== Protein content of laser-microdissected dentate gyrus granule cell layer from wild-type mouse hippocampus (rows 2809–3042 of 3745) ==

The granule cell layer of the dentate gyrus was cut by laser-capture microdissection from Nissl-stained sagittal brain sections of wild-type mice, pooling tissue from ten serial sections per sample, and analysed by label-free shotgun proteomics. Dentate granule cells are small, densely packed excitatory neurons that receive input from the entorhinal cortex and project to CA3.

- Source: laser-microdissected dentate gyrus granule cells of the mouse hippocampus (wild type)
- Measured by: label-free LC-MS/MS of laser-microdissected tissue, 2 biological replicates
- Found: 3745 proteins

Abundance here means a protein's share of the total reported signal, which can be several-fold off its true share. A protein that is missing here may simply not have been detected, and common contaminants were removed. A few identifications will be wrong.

2809. Dedicator of cytokinesis protein 3 (Dock3): 30 ppm
2810. General transcription factor IIF subunit 1 (Gtf2f1): 30 ppm
2811. Cyclin-dependent kinase 9 (Cdk9): 30 ppm
2812. RNA polymerase II subunit A C-terminal domain phosphatase SSU72 (Ssu72): 30 ppm
2813. B-cell receptor-associated protein 29 (Bcap29): 30 ppm
2814. STE20/SPS1-related proline-alanine-rich protein kinase (Stk39): 30 ppm
2815. Chloride intracellular channel protein 4 (Clic4): 30 ppm
2816. Ubiquitin-protein ligase E3C (Ube3c): 30 ppm
2817. Pogo transposable element with ZNF domain (Pogz): 30 ppm
2818. Protein FAM234B (Fam234b): 30 ppm
2819. Inner nuclear membrane protein Man1 (Lemd3): 30 ppm
2820. Glucose-induced degradation protein 8 homolog (Gid8): 30 ppm
2821. Exocyst complex component 2 (Exoc2): 30 ppm
2822. Alanyl-tRNA editing protein Aarsd1 (Aarsd1): 30 ppm
2823. TBC1 domain family member 10B (Tbc1d10b): 30 ppm
2824. S-methyl-5'-thioadenosine phosphorylase (Mtap): 30 ppm
2825. GDP-D-glucose phosphorylase 1 (Gdpgp1): 30 ppm
2826. Peptidyl-prolyl cis-trans isomerase F, mitochondrial (Ppif): 30 ppm
2827. ATP-binding cassette sub-family F member 1 (Abcf1): 30 ppm
2828. Inositol-3-phosphate synthase 1 (Isyna1): 30 ppm
2829. Solute carrier family 22 member 17 (Slc22a17): 30 ppm
2830. Unconventional myosin-VI (Myo6): 30 ppm
2831. ATP-dependent DNA/RNA helicase DHX36 (Dhx36): 30 ppm
2832. Protein FAM162A (Fam162a): 30 ppm
2833. Uncharacterized protein C1orf198 homolog (Q8C3W1): 30 ppm
2834. Signal-induced proliferation-associated 1-like protein 1 (Sipa1l1): 29 ppm
2835. C-terminal-binding protein 2 (Ctbp2): 29 ppm
2836. Acetoacetyl-CoA synthetase (Aacs): 29 ppm
2837. Cytochrome c oxidase assembly factor 3 homolog, mitochondrial (Coa3): 29 ppm
2838. Rho GDP-dissociation inhibitor 2 (Arhgdib): 29 ppm
2839. Electroneutral sodium bicarbonate exchanger 1 (Slc4a8): 29 ppm
2840. Regulator of microtubule dynamics protein 1 (Rmdn1): 29 ppm
2841. Large neutral amino acids transporter small subunit 1 (Slc7a5): 29 ppm
2842. Adhesion G protein-coupled receptor L1 (Adgrl1): 29 ppm
2843. Basement membrane-specific heparan sulfate proteoglycan core protein (Hspg2): 29 ppm
2844. MICOS complex subunit Mic27 (Apool): 29 ppm
2845. BDNF/NT-3 growth factors receptor (Ntrk2): 29 ppm
2846. ATP-dependent RNA helicase DHX29 (Dhx29): 29 ppm
2847. Rab3 GTPase-activating protein catalytic subunit (Rab3gap1): 29 ppm
2848. Cilia- and flagella-associated protein 20 (Cfap20): 29 ppm
2849. ADP-ribosylation factor 6 (Arf6): 29 ppm
2850. Neural cell adhesion molecule L1 (L1cam): 29 ppm
2851. Intermembrane lipid transfer protein VPS13C (Vps13c): 29 ppm
2852. 3-oxoacyl-[acyl-carrier-protein] reductase (Cbr4): 29 ppm
2853. Ubiquitin conjugation factor E4 B (Ube4b): 29 ppm
2854. U8 snoRNA-decapping enzyme (Nudt16): 29 ppm
2855. eIF5-mimic protein 1 (Bzw2): 29 ppm
2856. GTPase-activating protein and VPS9 domain-containing protein 1 (Gapvd1): 29 ppm
2857. RIMS-binding protein 2 (Rimbp2): 29 ppm
2858. Cytochrome c oxidase subunit 1 (Mtco1): 29 ppm
2859. Protein VAC14 homolog (Vac14): 29 ppm
2860. Very-long-chain (3R)-3-hydroxyacyl-CoA dehydratase 2 (Hacd2): 29 ppm
2861. NMDA receptor synaptonuclear signaling and neuronal migration factor (Nsmf): 29 ppm
2862. Glycylpeptide N-tetradecanoyltransferase 2 (Nmt2): 29 ppm
2863. Charged multivesicular body protein 2b (Chmp2b): 29 ppm
2864. AT-rich interactive domain-containing protein 1B (Arid1b): 29 ppm
2865. Small ribosomal subunit protein mS39 (Ptcd3): 29 ppm
2866. Vacuolar protein-sorting-associated protein 25 (Vps25): 28 ppm
2867. Centromere/kinetochore protein zw10 homolog (Zw10): 28 ppm
2868. Polymerase delta-interacting protein 2 (Poldip2): 28 ppm
2869. Pyrroline-5-carboxylate reductase 2 (Pycr2): 28 ppm
2870. E3 ubiquitin-protein ligase MARCHF5 (Marchf5): 28 ppm
2871. Exocyst complex component 6B (Exoc6b): 28 ppm
2872. Importin-4 (Ipo4): 28 ppm
2873. Sphingomyelin phosphodiesterase 3 (Smpd3): 28 ppm
2874. Catenin delta-1 (Ctnnd1): 28 ppm
2875. Protein regulator of cytokinesis 1 (Prc1): 28 ppm
2876. 1,5-anhydro-D-fructose reductase (Akr1e2): 28 ppm
2877. CCR4-NOT transcription complex subunit 10 (Cnot10): 28 ppm
2878. Lysocardiolipin acyltransferase 1 (Lclat1): 28 ppm
2879. Serine/threonine-protein phosphatase 4 catalytic subunit (Ppp4c): 28 ppm
2880. Hyccin 2 (Hycc2): 28 ppm
2881. Peroxisomal membrane protein PEX14 (Pex14): 28 ppm
2882. Exosome complex component RRP41 (Exosc4): 28 ppm
2883. N-acetylneuraminate-9-phosphate synthase (Nans): 28 ppm
2884. Huntingtin-associated protein 1 (Hap1): 28 ppm
2885. Mitochondrial chaperone BCS1 (Bcs1l): 28 ppm
2886. Protein enabled homolog (Enah): 28 ppm
2887. Cohesin subunit SA-1 (Stag1): 28 ppm
2888. Zinc transporter ZIP10 (Slc39a10): 28 ppm
2889. ELAV-like protein 2 (Elavl2): 28 ppm
2890. Adenylate kinase 2, mitochondrial (Ak2): 28 ppm
2891. Gamma-aminobutyric acid type B receptor subunit 2 (Gabbr2): 28 ppm
2892. Solute carrier family 12 member 6 (Slc12a6): 28 ppm
2893. Disks large-associated protein 4 (Dlgap4): 28 ppm
2894. Serine/threonine-protein phosphatase 2A 56 kDa regulatory subunit beta isoform (Ppp2r5b): 28 ppm
2895. ADP-ribosylation factor-binding protein GGA1 (Gga1): 28 ppm
2896. DnaJ homolog subfamily B member 1 (Dnajb1): 28 ppm
2897. Palmitoyltransferase ZDHHC17 (Zdhhc17): 28 ppm
2898. Protein argonaute-1 (Ago1): 28 ppm
2899. Porphobilinogen deaminase (Hmbs): 28 ppm
2900. Arginine/serine-rich coiled-coil protein 2 (Rsrc2): 27 ppm
2901. Echinoderm microtubule-associated protein-like 4 (Eml4): 27 ppm
2902. SRA stem-loop-interacting RNA-binding protein, mitochondrial (Slirp): 27 ppm
2903. Telomeric repeat-binding factor 2-interacting protein 1 (Terf2ip): 27 ppm
2904. PHD finger protein 14 (Phf14): 27 ppm
2905. N-terminal EF-hand calcium-binding protein 1 (Necab1): 27 ppm
2906. Cytoplasmic protein NCK2 (Nck2): 27 ppm
2907. RNA polymerase-associated protein LEO1 (Leo1): 27 ppm
2908. pre-mRNA 3' end processing protein WDR33 (Wdr33): 27 ppm
2909. Diacylglycerol lipase-alpha (Dagla): 27 ppm
2910. Translation initiation factor eIF2B subunit epsilon (Eif2b5): 27 ppm
2911. Dystroglycan 1 (Dag1): 27 ppm
2912. Set1/Ash2 histone methyltransferase complex subunit ASH2 (Ash2l): 27 ppm
2913. Ubiquitin carboxyl-terminal hydrolase 24 (Usp24): 27 ppm
2914. Golgi SNAP receptor complex member 1 (Gosr1): 27 ppm
2915. Phosphatidylinositol 3,4,5-trisphosphate-dependent Rac exchanger 1 protein (Prex1): 27 ppm
2916. Amphoterin-induced protein 1 (Amigo1): 27 ppm
2917. ER membrane protein complex subunit 3 (Emc3): 27 ppm
2918. Transmembrane anterior posterior transformation protein 1 (Tapt1): 27 ppm
2919. Seizure 6-like protein 2 (Sez6l2): 27 ppm
2920. Septin-4 (Septin4): 27 ppm
2921. Exocyst complex component 4 (Exoc4): 27 ppm
2922. Putative peptidyl-tRNA hydrolase PTRHD1 (Ptrhd1): 27 ppm
2923. Glutathione peroxidase 1 (Gpx1): 27 ppm
2924. Myosin phosphatase Rho-interacting protein (Mprip): 27 ppm
2925. Serine/threonine-protein phosphatase 2A catalytic subunit beta isoform (Ppp2cb): 27 ppm
2926. Phosphatidylinositol 3-kinase catalytic subunit type 3 (Pik3c3): 27 ppm
2927. Tubulin beta-1 chain (Tubb1): 27 ppm
2928. Nuclear pore complex protein Nup88 (Nup88): 27 ppm
2929. Sodium-coupled neutral amino acid transporter 3 (Slc38a3): 27 ppm
2930. Neurofibromin (Nf1): 27 ppm
2931. Nucleoside diphosphate kinase 3 (Nme3): 27 ppm
2932. Rho GTPase-activating protein 35 (Arhgap35): 26 ppm
2933. Prickle-like protein 2 (Prickle2): 26 ppm
2934. PI-PLC X domain-containing protein 3 (Plcxd3): 26 ppm
2935. Alpha-1-syntrophin (Snta1): 26 ppm
2936. Inactive hydroxysteroid dehydrogenase-like protein 1 (Hsdl1): 26 ppm
2937. Elongation factor G, mitochondrial (Gfm1): 26 ppm
2938. Diacylglycerol kinase beta (Dgkb): 26 ppm
2939. Phosphatidate cytidylyltransferase, mitochondrial (Tamm41): 26 ppm
2940. Flap endonuclease 1 (Fen1): 26 ppm
2941. Protein PALS1 (Pals1): 26 ppm
2942. Neudesin (Nenf): 26 ppm
2943. BCAS3 microtubule associated cell migration factor (Bcas3): 26 ppm
2944. Haloacid dehalogenase-like hydrolase domain-containing protein 3 (Hdhd3): 26 ppm
2945. Leucyl-cystinyl aminopeptidase (Lnpep): 26 ppm
2946. Nuclear cap-binding protein subunit 2 (Ncbp2): 26 ppm
2947. 40-kDa huntingtin-associated protein (F8a1): 26 ppm
2948. Cilia- and flagella-associated protein 36 (Cfap36): 26 ppm
2949. Serine/threonine-protein phosphatase 6 catalytic subunit (Ppp6c): 26 ppm
2950. Dynactin subunit 5 (Dctn5): 26 ppm
2951. Adipocyte-related X-chromosome expressed sequence 2 (Arxes2/Arxes1): 26 ppm
2952. Serine/threonine-protein phosphatase 4 regulatory subunit 3A (Ppp4r3a): 26 ppm
2953. Vacuolar protein sorting-associated protein 33A (Vps33a): 26 ppm
2954. Ras suppressor protein 1 (Rsu1): 26 ppm
2955. Serine/threonine-protein phosphatase 2A 56 kDa regulatory subunit alpha isoform (Ppp2r5a): 26 ppm
2956. Replication protein A 70 kDa DNA-binding subunit (Rpa1): 26 ppm
2957. Metabotropic glutamate receptor 1 (Grm1): 26 ppm
2958. Plastin-2 (Lcp1): 26 ppm
2959. GATOR2 complex protein MIOS (Mios): 26 ppm
2960. Intraflagellar transport protein 22 homolog (Ift22): 26 ppm
2961. A-kinase anchor protein 8 (Akap8): 26 ppm
2962. Endoplasmic reticulum transmembrane helix translocase (Atp13a1): 26 ppm
2963. UMP-CMP kinase 2, mitochondrial (Cmpk2): 26 ppm
2964. Small G protein signaling modulator 1 (Sgsm1): 26 ppm
2965. Voltage-dependent L-type calcium channel subunit beta-3 (Cacnb3): 26 ppm
2966. Diacylglycerol kinase zeta (Dgkz): 26 ppm
2967. Protein unc-13 homolog A (Unc13a): 26 ppm
2968. Iron-sulfur cluster assembly enzyme ISCU (Iscu): 26 ppm
2969. L-2-hydroxyglutarate dehydrogenase, mitochondrial (L2hgdh): 26 ppm
2970. Protein zer-1 homolog (Zer1): 26 ppm
2971. Signal recognition particle 9 kDa protein (Srp9): 26 ppm
2972. Calcium-regulated heat stable protein 1 (Carhsp1): 26 ppm
2973. Ribosomal biogenesis protein LAS1L (Las1l): 26 ppm
2974. Interferon-inducible double-stranded RNA-dependent protein kinase activator A (Prkra): 26 ppm
2975. SCY1-like protein 2 (Scyl2): 26 ppm
2976. Ubiquitin carboxyl-terminal hydrolase CYLD (Cyld): 26 ppm
2977. Protein RER1 (Rer1): 26 ppm
2978. E3 ubiquitin-protein ligase ARIH1 (Arih1): 26 ppm
2979. Spliceosome-associated protein CWC27 homolog (Cwc27): 26 ppm
2980. RNA-binding protein 42 (Rbm42): 26 ppm
2981. Formin-binding protein 1 (Fnbp1): 25 ppm
2982. Monocarboxylate transporter 1 (Slc16a1): 25 ppm
2983. Epoxide hydrolase 1 (Ephx1): 25 ppm
2984. Cleavage and polyadenylation specificity factor subunit 3 (Cpsf3): 25 ppm
2985. Pre-mRNA-processing factor 40 homolog B (Prpf40b): 25 ppm
2986. OCIA domain-containing protein 2 (Ociad2): 25 ppm
2987. N(6)-adenosine-methyltransferase catalytic subunit METTL3 (Mettl3): 25 ppm
2988. Protein cereblon (Crbn): 25 ppm
2989. Adenylate cyclase type 9 (Adcy9): 25 ppm
2990. Dual specificity mitogen-activated protein kinase kinase 2 (Map2k2): 25 ppm
2991. Gamma-tubulin complex component 2 (Tubgcp2): 25 ppm
2992. Exocyst complex component 7 (Exoc7): 25 ppm
2993. NADH-ubiquinone oxidoreductase chain 1 (Mtnd1): 25 ppm
2994. Mannose-1-phosphate guanylyltransferase regulatory subunit alpha (Gmppa): 25 ppm
2995. Fibronectin type III and SPRY domain-containing protein 1 (Fsd1): 25 ppm
2996. Rho GTPase-activating protein 5 (Arhgap5): 25 ppm
2997. Protein canopy homolog 3 (Cnpy3): 25 ppm
2998. Fibrinogen gamma chain (Fgg): 25 ppm
2999. Protein PRRC2B (Prrc2b): 25 ppm
3000. Neuronal vesicle trafficking-associated protein 2 (Nsg2): 25 ppm
3001. Beta-hexosaminidase subunit alpha (Hexa): 25 ppm
3002. Thioredoxin domain-containing protein 9 (Txndc9): 25 ppm
3003. Leucine zipper protein 1 (Luzp1): 25 ppm
3004. Dynein axonemal light chain 1 (Dnal1): 25 ppm
3005. Golgi membrane protein 1 (Golm1): 25 ppm
3006. TNF receptor-associated factor 3 (Traf3): 25 ppm
3007. Integrator complex subunit 7 (Ints7): 25 ppm
3008. Alpha-(1,6)-fucosyltransferase (Fut8): 25 ppm
3009. Protein NipSnap homolog 3B (Nipsnap3b): 25 ppm
3010. Phosphomannomutase 2 (Pmm2): 25 ppm
3011. Adipose-secreted signaling protein (Adissp): 25 ppm
3012. Charged multivesicular body protein 7 (Chmp7): 25 ppm
3013. Protein MIX23 (Mix23): 25 ppm
3014. Thioredoxin domain-containing protein 12 (Txndc12): 25 ppm
3015. Ras and Rab interactor 1 (Rin1): 25 ppm
3016. Ubiquitin conjugation factor E4 A (Ube4a): 24 ppm
3017. Calponin-3 (Cnn3): 24 ppm
3018. Sodium channel regulatory subunit beta-2 (Scn2b): 24 ppm
3019. Synaptotagmin-7 (Syt7): 24 ppm
3020. Membrane-associated guanylate kinase, WW and PDZ domain-containing protein 2 (Magi2): 24 ppm
3021. Myc-associated zinc finger protein (Maz): 24 ppm
3022. Melanoma inhibitory activity protein 2 (Mia2): 24 ppm
3023. Synapse-associated protein 1 (Syap1): 24 ppm
3024. Mitochondrial peptide methionine sulfoxide reductase (Msra): 24 ppm
3025. Acetyl-coenzyme A synthetase 2-like, mitochondrial (Acss1): 24 ppm
3026. Early growth response protein 3 (Egr3/Egr2/Egr1): 24 ppm
3027. Casein kinase I isoform alpha (Csnk1a1): 24 ppm
3028. Exocyst complex component 3 (Exoc3): 24 ppm
3029. Sulfite oxidase, mitochondrial (Suox): 24 ppm
3030. KICSTOR complex protein SZT2 (Szt2): 24 ppm
3031. Zinc finger protein 148 (Znf148): 24 ppm
3032. Large ribosomal subunit protein mL41 (Mrpl41): 24 ppm
3033. Dehydrogenase/reductase SDR family member 4 (Dhrs4): 24 ppm
3034. Nitric oxide synthase-interacting protein (Nosip): 24 ppm
3035. Ubiquinone biosynthesis O-methyltransferase, mitochondrial (Coq3): 24 ppm
3036. Small ribosomal subunit protein bS21m (Mrps21): 24 ppm
3037. Gem-associated protein 5 (Gemin5): 24 ppm
3038. Glucose-fructose oxidoreductase domain-containing protein 1 (Gfod1): 24 ppm
3039. Calmin (Clmn): 24 ppm
3040. Phosphoserine phosphatase (Psph): 24 ppm
3041. Cytochrome c oxidase assembly factor 7 (Coa7): 24 ppm
3042. Transmembrane protein 33 (Tmem33): 24 ppm